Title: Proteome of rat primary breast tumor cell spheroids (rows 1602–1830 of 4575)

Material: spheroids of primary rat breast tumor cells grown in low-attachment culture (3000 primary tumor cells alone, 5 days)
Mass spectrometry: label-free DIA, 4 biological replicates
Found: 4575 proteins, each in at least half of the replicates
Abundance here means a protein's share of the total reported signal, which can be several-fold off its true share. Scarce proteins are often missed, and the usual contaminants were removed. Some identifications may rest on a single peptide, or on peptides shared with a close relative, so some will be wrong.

Ecpas: 78 ppm; Rab35: 78 ppm; Gpx4: 78 ppm; Parva: 78 ppm; Arfip1: 78 ppm; Atl2: 78 ppm; Stat1: 78 ppm; Q5U2Q3 (Ester hydrolase C11orf54 homolog): 78 ppm; Pygl: 78 ppm; Emc1: 78 ppm; Snrpd3: 78 ppm; Ewsr1: 78 ppm; Ndufaf2: 77 ppm; Naxe: 77 ppm.
Eif2b2: 77 ppm; Psat1: 77 ppm; Tpm1: 77 ppm; RGD1560212: 77 ppm; Bpnt2: 77 ppm; Prmt5: 77 ppm; Rad23a: 77 ppm; Hspa1a/Hspa1b: 77 ppm; Slc38a2: 77 ppm; Serpina10: 77 ppm; Ak3: 77 ppm; Creld2: 76 ppm; Echdc1: 76 ppm; Ankfy1: 76 ppm.
Nhlrc3: 76 ppm; Vps28: 76 ppm; Clic6: 76 ppm; Dhrs7: 76 ppm; Nol3: 76 ppm; Clint1: 75 ppm; Me1: 75 ppm; Commd9: 75 ppm; P2rx4: 75 ppm; Ampd2: 75 ppm; Zc3h15: 75 ppm; Ppp3r1: 75 ppm; Gclm: 75 ppm; Lin7c: 75 ppm.
Cd151: 75 ppm; Marcksl1: 74 ppm; Fam98b: 74 ppm; Cd81: 74 ppm; Asns: 74 ppm; Gstt2: 74 ppm; Col6a2: 74 ppm; Sec23b: 74 ppm; Tmem106b: 74 ppm; LOC687679: 74 ppm; Psmb10: 74 ppm; Pepd: 74 ppm; Mmgt1: 74 ppm; Slc3a2: 74 ppm.
Hmox2: 74 ppm; Gnai3: 73 ppm; Slc30a7: 73 ppm; Erap1: 73 ppm; Cops5: 73 ppm; Mtdh: 73 ppm; Nab2: 73 ppm; Yif1b: 73 ppm; Auh: 73 ppm; Amph: 73 ppm; Srsf5: 73 ppm; Ipo4: 72 ppm; Tcea1: 72 ppm; Nhlrc2: 72 ppm.
Fam114a1: 72 ppm; Erh: 72 ppm; Ndufa8: 72 ppm; Ptgr2: 71 ppm; Aldh16a1: 71 ppm; ENSRNOG00000069443: 71 ppm; Farp1: 71 ppm; Glipr2: 71 ppm; Eif3k: 71 ppm; Emc2: 71 ppm; Yipf4: 71 ppm; Ppp2ca: 71 ppm; Spcs1: 71 ppm; Hspa13: 71 ppm.
Serpine1: 71 ppm; Acsl1: 71 ppm; Ndufa13: 71 ppm; Tpm2: 71 ppm; Ndufv2: 70 ppm; Ubl5: 70 ppm; Mix23: 70 ppm; Hnrnpa1: 70 ppm; Fkbp11: 70 ppm; Sdf2: 70 ppm; Wdr5: 70 ppm; Sdf2l1: 70 ppm; Lsm12: 70 ppm; Stat3: 70 ppm.
Aaas: 70 ppm; Hdhd2: 69 ppm; Hibadh: 69 ppm; Sigmar1: 69 ppm; Bid: 69 ppm; Elavl1: 69 ppm; Snrpd2: 69 ppm; Hmbs: 69 ppm; Nt5c2: 69 ppm; Twf2: 69 ppm; Cluh: 68 ppm; Gcn1: 68 ppm; Abcb6: 68 ppm; Dnajb4: 68 ppm.
Shmt1: 68 ppm; Fam114a2: 68 ppm; AABR07044383.1: 68 ppm; Fahd2a: 68 ppm; Pura: 67 ppm; Hacd3: 67 ppm; Stk24: 67 ppm; Srp14: 67 ppm; Maged1: 67 ppm; Uggt1: 67 ppm; Tspan3: 67 ppm; Stau1: 67 ppm; Mapkapk2: 67 ppm; ENSRNOG00000068651: 67 ppm.
Fxn: 67 ppm; Fen1: 67 ppm; Serpinb9: 67 ppm; B4galt5: 67 ppm; Vta1: 67 ppm; Rnmt: 67 ppm; Ddx17: 66 ppm; Bola2: 66 ppm; Prrc2c: 66 ppm; Cul5: 66 ppm; Ap2a1: 66 ppm; Acsl3: 66 ppm; Acads: 66 ppm; Pigs: 66 ppm.
Mcts1: 66 ppm; Snx27: 66 ppm; Sts: 66 ppm; Cask: 66 ppm; Clpp: 66 ppm; Ergic3: 66 ppm; Myo1e: 66 ppm; Ddx19b: 66 ppm; Plcd1: 66 ppm; Lypla1: 65 ppm; Hspg2: 65 ppm; Mrps36: 65 ppm; Uchl5: 65 ppm; Wdr77: 65 ppm.
Dnajb1: 65 ppm; Atp11a: 65 ppm; Crkl: 65 ppm; Esyt2: 65 ppm; Ndufb1: 65 ppm; Drg2: 65 ppm; Stxbp1: 65 ppm; Nek7: 65 ppm; Rbx1: 64 ppm; Hmgcs1: 64 ppm; Hypk: 64 ppm; Adprs: 64 ppm; Foxred1: 64 ppm; Gfm1: 64 ppm.
Igf2bp3: 64 ppm; Acot2: 64 ppm; Sra1: 64 ppm; Hs2st1: 64 ppm; Sumf2: 64 ppm; Csnk1a1: 64 ppm; Stub1: 64 ppm; Arih1: 64 ppm; Drg1: 64 ppm; Slc25a10: 63 ppm; Dlg1: 63 ppm; Prkaa1: 63 ppm; Scamp2: 63 ppm; Hnrnpl: 63 ppm.
Galnt2: 63 ppm; Ptdss2: 63 ppm; Nln: 63 ppm; Gusb: 63 ppm; Tmed5: 63 ppm; Nudt3: 63 ppm; Tcerg1: 63 ppm; Hook3: 62 ppm; Tbl2: 62 ppm; Atg4b: 62 ppm; Rps6ka3: 62 ppm; Khdrbs1: 62 ppm; Dnase2: 62 ppm; Cltb: 62 ppm.
Rhob: 62 ppm; Mcm4: 62 ppm; Arfgap2: 62 ppm; Dag1: 62 ppm; Sarnp: 62 ppm; Strn3: 62 ppm; Rbpj: 62 ppm; Rpia: 61 ppm; Abhd11: 61 ppm; Scfd1: 61 ppm; Apool: 61 ppm; Fam3c: 61 ppm; H4f3: 61 ppm; Bles03: 61 ppm.
Eif2b4: 61 ppm; Preb: 61 ppm; ENSRNOG00000069480: 61 ppm; Llgl1: 61 ppm; Ide: 61 ppm; Cul1: 61 ppm; Grb10: 61 ppm; Mrps34: 61 ppm; Arfgap3: 61 ppm; Lss: 61 ppm; Rock2: 61 ppm; Myo1c: 61 ppm; Nudcd2: 60 ppm; Dync1li2: 60 ppm.
Galk2: 60 ppm; Chd4: 60 ppm; Srrm2: 60 ppm; Cdk4: 60 ppm; Impact: 60 ppm.